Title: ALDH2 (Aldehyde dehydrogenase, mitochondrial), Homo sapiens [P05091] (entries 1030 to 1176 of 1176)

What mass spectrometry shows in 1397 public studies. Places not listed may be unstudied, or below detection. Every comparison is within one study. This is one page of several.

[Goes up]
  castration-resistant VCaP-CR vs hormone-naive VCaP tumours [orthotopic tumours from human VCaP prostate cancer cells grown in the prostate of male nude mice]: 2.2× (n=3)
  day 3 vs day 0 of neuronal induction, 2D culture [human ReNcell neural stem cells differentiated into neurons]: 2.2× (n=2)
  day 8 vs day 0 of neuronal induction, 2D culture [human ReNcell neural stem cells differentiated into neurons]: 3.6× (n=2)
  day 18 vs day 0 of neuronal induction, 2D culture [human ReNcell neural stem cells differentiated into neurons]: 3.8× (n=2)
  day 3 vs day 0 of neuronal induction, 3D culture [human ReNcell neural stem cells differentiated into neurons]: 1.9× (n=2); this study has 2 more such comparisons
  differentiation for 10 days vs undifferentiated, wild type [human SH-SY5Y neuroblastoma cells]: 1.8× (n=3)
  4 days vs 0 min of differentiation [human pluripotent stem cells differentiating into cerebral organoids]: 2.4× (n=4)
  8 days vs 0 min of differentiation [human pluripotent stem cells differentiating into cerebral organoids]: 2.7× (n=4)
  DOT1L inhibitor plus EZH2 inhibitor vs DMSO [human SU-DHL-6 diffuse large B cell lymphoma cells]: 1.7× (n=4)
  FB23-2 (8 µM, 24 h) vs DMSO [patient-derived SU-DIPGXIII diffuse midline glioma cells]: 2.1× (n=3)
  oxaliplatin vs untreated, both with OGT knockdown [human SW620 colorectal cancer cells]: 1.7× (n=3)
  SW620 vs SW480 cells [human SW620 colorectal adenocarcinoma cells vs human SW480 colorectal adenocarcinoma cells]: 2.5× (n=3)
  Sertoli cell only syndrome vs obstructive azoospermia with normal spermatogenesis [formalin-fixed paraffin-embedded testis biopsies from men with azoospermia]: 1.6× (n=9)
  Semliki Forest virus infection vs mock [human THP-1 cells]: 1.5× (n=4)
  MVA infection (12 h) vs mock-infected (12 h) [PMA-differentiated human THP-1 macrophages]: 1.8× (n=2)
  MVA infection with cytosine arabinoside (12 h) vs mock-infected (12 h) [PMA-differentiated human THP-1 macrophages]: 1.6× (n=2)
  2% DMSO vs N2B27 medium without DMSO [human naive pluripotent stem cells differentiated in 2D culture toward trophectoderm]: 2.2×
  CPSF6 knockdown vs non-silencing control, both at 39 °C [human U-2 OS osteosarcoma cells]: 1.5× (n=4)
  32 °C vs 37 °C in non-silencing control cells [human U-2 OS osteosarcoma cells]: 1.6× (n=4)

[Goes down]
  22Rv1 prostate cancer cells vs benign RWPE-1 cells, both in MEM [human 22Rv1 prostate cancer cells vs human RWPE-1 benign prostate epithelial cells]: 8× (n=3)
  EBV infection (2 days) vs uninfected [primary B cells isolated from human peripheral blood and cultured]: 1.5× (n=3)
  EBV infection (4 days) vs uninfected [primary B cells isolated from human peripheral blood and cultured]: 1.4× (n=3)
  triple-negative breast tumor vs matched adjacent non-tumor tissue [surgically resected breast tissue from patients with triple-negative breast cancer]: 3.1× (n=9)
  3D culture vs 2D culture [human C3A hepatocellular carcinoma cells]: 1.7× (n=3)
  alpha variant SARS-CoV-2 (7 days) vs not infected [human Calu-3 lung adenocarcinoma cells]: 1.3× (n=3)
  hESC-macrophage engraftment vs no macrophages, day 3 [engineered cardiac microtissues from human embryonic stem cell-derived cardiomyocytes and fibroblasts]: 1.5× (n=7)
  hESC-macrophage engraftment vs no macrophages, day 14 [engineered cardiac microtissues from human embryonic stem cell-derived cardiomyocytes and fibroblasts]: 1.7× (n=9)
  FBL knockdown vs scrambled control, 96 h [cultured human cells]: 1.4× (n=3)
  GC7 vs untreated [human DU145 prostate cancer cells]: 1.8× (n=3)
  embryoid body differentiation vs undifferentiated stem cells [embryoid bodies differentiated from human HS980 embryonic stem cells vs human HS980 embryonic stem cells]: 1.4× (n=3)
  invasive carcinoma vs FOXJ1-negative epithelium [laser-microdissected epithelial cells from human fallopian tube lesions and high-grade serous carcinoma]: 1.7× (n=6)
  BRG1 knockout after 8 months vs early time point [human HCT116 colorectal cancer cells]: 1.6× (n=2)
  HNF4A DNA-binding domain deletion vs wild type, at day 9 [hepatic progenitor cells (day 9 of differentiation) derived from human embryonic stem cells]: 1.8× (n=4)
  HNF4A DNA-binding domain deletion vs wild type, at day 16 [immature hepatocytes (day 16 of differentiation) derived from human embryonic stem cells]: 3.7× (n=4)
  monkeypox virus infection (24 h) vs mock infection (24 h) [human HFF-1 foreskin fibroblast cells]: quantified only in mock 24 h (n=5)
  PLD3 knockout vs wild type [human HMC3 microglia cells]: 1.6× (n=3)
  elesclomol with CuCl2 vs vehicle (DMSO) [human HT-1080 fibrosarcoma cells]: 2.1× (n=3)
  MYLIP knockdown vs non-targeting control [lysosomes isolated by Lyso-IP from human K562 CRISPRi cells (total lysosomal extract)]: 1.3× (n=3)
  ATP6V1E1 knockdown vs non-targeting control [lysosomes isolated by Lyso-IP from human K562 CRISPRi cells (total lysosomal extract)]: 1.5× (n=3)
  imatinib-resistant ImR vs parental K562, both drug-free [human K562 chronic myeloid leukemia cells and their imatinib-resistant derivative ImR]: 1.4× (n=4)
  chromophobe renal cell carcinoma tumour vs adjacent healthy kidney tissue [adjacent non-tumour kidney tissue from patients with chromophobe renal cell carcinoma]: 15× (n=10)
  hepatocellular carcinoma tumor vs adjacent non-tumor tissue [liver tissue from patients with hepatocellular carcinoma]: 3.2× (n=124)
  hepatocellular carcinoma tumor vs matched adjacent non-tumor tissue [liver tissue of hepatocellular carcinoma patients]: 2.9× (n=8)
  hepatocellular carcinoma tumor vs adjacent non-tumorous liver [immune cell-depleted cell pellets (tumor, hepatocyte and stromal cells) from liver tissue of patients with hepatocellular carcinoma]: 1.9× (n=29)
  severe alcohol-related hepatitis vs healthy liver [RIPA-soluble protein fraction of human liver tissue]: 4.3× (n=11)
  alcohol-related cirrhosis vs healthy liver [RIPA-soluble protein fraction of human liver tissue]: 2.4× (n=11)
  severe alcohol-related hepatitis vs alcohol-related cirrhosis [RIPA-soluble protein fraction of human liver tissue]: 1.7× (n=12)
  severe alcohol-related hepatitis vs healthy liver [RIPA-insoluble protein fraction of human liver tissue]: 3.5× (n=11)
  severe alcohol-related hepatitis vs alcohol-related cirrhosis [RIPA-insoluble protein fraction of human liver tissue]: 2× (n=11)
  lung adenocarcinoma vs matched adjacent normal lung [surgically resected lung tissue from lung adenocarcinoma patients]: 2.5× (n=22)
  lung tumor vs normal tumor-adjacent tissue [lung tissue of non-small cell lung cancer patients]: 2.2× (n=25)
  squamous cell carcinoma vs adenocarcinoma [early-stage non-small cell lung cancer tumours]: 1.5× (n=32)
  large cell carcinoma vs adenocarcinoma [early-stage non-small cell lung cancer tumours]: 1.4× (n=22)
  large cell neuroendocrine carcinoma vs adenocarcinoma [early-stage non-small cell lung cancer tumours]: 1.7× (n=10)
  M2a vs M1 polarization, both in 2D culture [human macrophages cultured on type I collagen]: 2.4× (n=2)
  formalin-fixed paraffin-embedded vs fresh frozen preservation [WHO grade I meningioma tumour tissue from patients]: 1.7× (n=8)
  IGF1 supplementation vs none, day 3 of differentiation [primary human myotubes differentiated in culture from skeletal muscle myoblasts in serum-free medium]: 1.7× (n=4)
  IGF1 supplementation vs none, day 5 of differentiation [primary human myotubes differentiated in culture from skeletal muscle myoblasts in serum-free medium]: 3.6× (n=4)
  IGF1 supplementation vs none, day 9 of differentiation [primary human myotubes differentiated in culture from skeletal muscle myoblasts in serum-free medium]: 2× (n=4)
  day 10 vs day 1 of differentiation, without IGF1 [primary human myotubes differentiated in culture from skeletal muscle myoblasts in serum-free medium]: 1.7× (n=4)
  pancreatoblastoma vs normal [formalin-fixed paraffin-embedded pancreas tissue from people]: 1.6× (n=9)
  JWJ-01-306 (5 days) vs DMSO [human pancreatic ductal adenocarcinoma cells]: 8.3× (n=3)
  sotorasib plus JWJ-01-306 vs sotorasib alone (5 days) [human pancreatic ductal adenocarcinoma cells]: 4.3× (n=3)
  PC3 prostate cancer cells vs benign RWPE-1 cells, both in MEM [human PC3 prostate cancer cells vs human RWPE-1 benign prostate epithelial cells]: 15× (n=3)
  STAU1 knockdown vs control [human RD embryonal rhabdomyosarcoma cells]: 2.9× (n=3)
  48 h after enzymatic dissociation vs undissociated monolayer [human induced pluripotent stem cell-derived retinal pigment epithelium monolayers]: 1.3× (n=3)
  lapatinib plus human serum vs lapatinib alone [human SK-BR-3 breast cancer cells]: 2× (n=2)
  keloid scar vs adjacent normal skin [normal skin tissue adjacent to keloid scars from patients]: 2.9× (n=6)
  periprosthetic joint infection vs non-infectious arthroplasty failure [sonicate fluid from arthroplasty components removed at revision surgery from people]: 2.3× (n=24)
  PMA (24 h) vs untreated, in CAPN2 knockout cells [human CAPN2-knockout THP-1 cells]: 1.8× (n=4)
  TNF plus cycloheximide (24 h) vs before treatment [culture supernatant of human THP-1 cells]: 2× (n=4)
  PMA-differentiated M0 macrophages vs undifferentiated THP-1 monocytes [PMA-differentiated human THP-1 macrophages vs human THP-1 cells]: 5.4× (n=3)
  hTERT and SV40 large/small T immortalization vs parental cells [human TIG-3 diploid fibroblasts]: 1.9× (n=4)
  c-Myc overexpression vs immortalized TS cells [human TIG-3 diploid fibroblasts]: 3.9× (n=4)

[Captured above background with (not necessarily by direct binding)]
  STA-181 probe vs DMSO [avidin pull-downs of clicked proteomes from human A549 cells]: 5.6× (n=4)
  alk-IAA vs DMSO vehicle [neutravidin pull-downs of clicked probe-labeled proteins from human epithelial cancer cells]: 2× (n=4)
  HA lysosome IP vs FLAG control IP, both DMSO-treated [lysosome immunoprecipitates (LysoIP, HA-tagged) from patient-derived glioblastoma stem-like cells vs FLAG-tag control immunoprecipitates from patient-derived glioblastoma stem-like cells]: 3.2× (n=4)
  MTS-APEX2 labelling pull-down vs negative control [streptavidin pull-downs of biotin-labelled proteins from human HEK293 cells expressing mitochondrial matrix-targeted APEX2]: 32× (n=3)
  RAB5C-SAMM50 split-TurboID vs SAMM50 C-terminal half alone, steady state [streptavidin pull-downs of biotinylated proteins from human HEK293 cells expressing split-TurboID constructs]: quantified only in RAB5C-SAMM50 split (n=3)
  alkyne probe ABP816 pull-down vs DMSO [streptavidin pull-downs of probe-labelled HEK293 cell lysate]: quantified only in Probe ABP816 (n=3)
  10 uM Rabazi probe vs 10 uM rabeprazole without azide [probe-labelling pull-downs from human HEK293 MSR cells]: 4.2× (n=3)
  Halo-SAP25 1-200 pull-down vs Halo alone [Halo-tag affinity purifications from transiently transfected human 293T cells]: 18× (n=2)
  AIFM1-HA pull-down vs mock [anti-HA pull-downs from human HEK293T AIFM1 knockout cells]: quantified only in AIFM1-HA (n=4)
  SunTag-tagged PFN1 M114T vs untagged PFN1 M114T [streptavidin pull-downs from methanol-fixed human HEK293T cells expressing profilin 1 variants, labelled in trans with antibody-APEX2]: 2.9× (n=3)
  AFG3L2-His pull-down vs cells without His-tagged bait [anti-His pull-downs from human HEK293T Flp-In T-REx cells after DSP cross-linking and digitonin lysis]: 3× (n=4)
  PRICKLE2 miniTurboID vs miniTurboID alone [streptavidin pull-downs of biotinylated proteins from human HEK293 T-REx cells expressing miniTurboID-V5]: 3× (n=5)
  BRG1 immunoprecipitation vs IgG control [nuclear extracts of human embryonic stem cell-derived retinal pigmented epithelium (hES-RPE) cells]: quantified only in BRG1 IP (n=3)
  STA-181 probe vs DMSO [avidin pull-downs of clicked proteomes from human MDA-MB-468 breast cancer cells]: 4.6× (n=4)
  STA-181 probe vs DMSO [avidin pull-downs of clicked proteomes from human SK-BR-3 breast cancer cells]: quantified only in SK-BR-3 probe (n=4)
  rucaparib-bead pull-down vs pull-down with free rucaparib competition [human UWB1.289 BRCA1-null ovarian carcinoma cells, rucaparib-bead pull-downs]: quantified only in UWB Ruca pulldown (n=3)

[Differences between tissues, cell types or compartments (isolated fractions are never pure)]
  embryonal carcinoma cells vs foreskin fibroblasts [Homo sapiens]: 1.5× lower (n=3)
  late vs early endosomes, infected without amphotericin B [Homo sapiens A549 cells]: 2× higher (n=3)
  adipocyte-fraction EVs vs stromal vascular fraction EVs [Homo sapiens extracellular vesicles]: 7.7× higher (n=11)
  primary adipocytes vs stromal vascular fraction [Homo sapiens]: 4.1× higher (n=7)
  anion exchange late peak vs early peak [guanidine-HCl extracts of thoracic aortic aneurysm tissue from patients]: 2× higher (n=3)
  density fraction 4 (endo-lysosomal-enriched EVs) vs fraction 1 (plasma membrane-enriched EVs) [extracellular vesicles isolated by density gradient from postmortem brain tissue of individuals with Alzheimer's disease]: 2× lower (n=8)
  density fraction 7 (mitochondria-enriched EVs) vs fraction 4 (endo-lysosomal-enriched EVs) [extracellular vesicles isolated by density gradient from postmortem brain tissue of individuals with Alzheimer's disease]: 2.6× higher (n=8)
  density fraction 8 vs fraction 1 [extracellular vesicles isolated by density gradient from postmortem brain tissue of individuals with Alzheimer's disease]: 3.5× higher (n=5)
  immune-enriched vs tumor-enriched cellular neighborhood [archival FFPE triple-negative breast cancer tissue, laser-microdissected cellular neighborhoods]: 1.6× higher (n=4)
  isolated cerebral vessels vs bulk cortical tissue [cortical brain tissue of healthy adult humans]: 1.9× lower (n=4)
  nucleus vs cytoplasm in mock-infected cells [Homo sapiens cultured cells]: 39× lower (n=4)
  cultured fibroblasts vs cultured keratinocytes [Homo sapiens]: 2× lower (n=5)
  supermeres vs extracellular vesicle pellet, 2D culture [conditioned medium of human DiFi colorectal cancer cells]: 3.1× lower (n=3)
  supermeres vs extracellular vesicle pellet, 3D culture [conditioned medium of human DiFi colorectal cancer cells]: quantified only in EV pellet 3D (n=3)
  embryonic stem cells vs foreskin fibroblasts [Homo sapiens]: 2× lower (n=3)
  FOXJ1-positive vs FOXJ1-negative epithelium [laser-microdissected epithelial cells from human fallopian tube lesions and high-grade serous carcinoma]: 2× lower (n=25)
  fibroblasts vs embryonic stem cells [Homo sapiens]: 3.5× lower (n=3)
  fibroblastic focus vs adjacent alveoli [Homo sapiens]: 3× lower (n=6)
  fibroblastic foci vs IPF alveoli [laser-capture microdissected formalin-fixed lung tissue from humans]: 1.8× lower (n=12)
  foreskin fibroblasts vs HS980 embryonic stem cells [Homo sapiens]: 1.3× lower (n=3)
  nuclear vs cytoplasmic fraction, mock-infected [Homo sapiens foreskin fibroblasts]: 4.8× lower (n=3)
  tumor cell regions vs cancer-associated fibroblast regions [Homo sapiens]: 2.7× higher (n=3)
  HBMEC/ciB vs hCMEC/D3 plasma membrane [Homo sapiens plasma membrane]: 2.4× higher (n=3)
  immortalized HCMEC/D3 cells vs primary HBMVEC [Homo sapiens]: 2.1× lower (n=3)
  nuclear fraction vs cytoplasmic fraction [Homo sapiens HEK293F cells]: 10× lower (n=4)
  microsomes vs cell lysate [human HEK293T cells expressing cleavable epitope-tagged REEP5]: 2.8× lower (n=3)
  microsomes vs cell lysate [human HEK293T cells expressing cleavable epitope-tagged SEC61b]: 4.5× lower (n=3)
  hepatic stellate cells vs hepatocytes [Homo sapiens]: 65× lower (n=3)
  HepG2 cells vs PH5CH hepatocytes [Homo sapiens]: 13× higher (n=3)
  HT-29 cells vs iPSCs [Homo sapiens]: 1.4× higher (n=3)
  Huh-7 Lunet hepatoma cells vs HEK293 cells [Homo sapiens]: 3.1× higher (n=4)
  HUVECs vs iPSCs [Homo sapiens]: 1.6× higher (n=3)
  neurites vs somata, wild-type ZNF804A [Homo sapiens iPSC-derived cortical neurons]: 1.5× lower (n=5)
  KURAMOCHI vs NIHOVCAR3 cells [Homo sapiens]: 13× higher (n=6)
  KURAMOCHI vs CAOV3 cells [Homo sapiens]: 4.3× higher (n=6)
  liver sinusoidal endothelial cells vs hepatocytes [Homo sapiens]: 110× lower (n=3)
  low-density vs normal-density neutrophils, both after surgery [Homo sapiens]: 3.7× higher (n=4)
  MCF-7 vs HEK293 cells [Homo sapiens]: 4.1× lower (n=3)
  MoVes vs small EVs [extracellular vesicles from human MDA-MB-231 breast cancer cells]: 36× higher (n=3)
  monocytes vs CD8+ T cells [Homo sapiens]: 16× higher (n=4)
  nucleus vs whole cell input [human neural stem cells]: 3.6× lower (n=4)
  nucleus vs cytosol [human neural stem cells]: 4.3× lower (n=4)
  hSYN1::dTomato+ neurons vs SOX2::EGFP+ progenitors at day 60 [Homo sapiens]: 1.5× higher (n=3)
  hSYN1::dTomato+ neurons vs SOX2::EGFP+ progenitors at day 90 [Homo sapiens]: 1.8× higher (n=3)
  hSYN1::dTomato+ neurons vs SOX2::EGFP+ progenitors at day 120 [Homo sapiens]: 1.7× higher (n=3)
  ductal organoids vs exocrine tissue [Homo sapiens]: 3.8× higher (n=2)
  stroma vs tumor epithelium [Homo sapiens]: 1.9× lower (n=15)
  large EVs vs small EVs, both from non-demented controls [Homo sapiens prefrontal cortex]: 8.5× higher (n=3, technical repeats)
  RKO cells vs iPSCs [Homo sapiens]: 1.7× higher (n=3)
  SCC-25 cells vs HSC-6 cells [Homo sapiens]: 3.1× higher (n=3)
  type II vs type I fibers, before training [Homo sapiens skeletal muscle]: 1.6× lower (n=12)
  subacromial bursa vs supraspinatus tendon [Homo sapiens]: 3.9× higher (n=7)
  small membrane-bound remnants vs cell lysate [human SW620 colorectal cancer cells]: 5.8× lower (n=3)
  extracellular vesicles vs whole cell lysate [Homo sapiens trophectoderm stem cells]: 4× lower (n=6)
  type 2 vs type 1 fibres, before training [Homo sapiens]: 1.6× lower (n=4)
  whole adipose tissue vs stromal vascular fraction [Homo sapiens]: 2.2× higher (n=7)

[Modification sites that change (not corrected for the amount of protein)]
  T356 phosphorylation (P05091): 10% serum (10 min) vs untreated [human HepG2 cells]: 5× lower (n=4)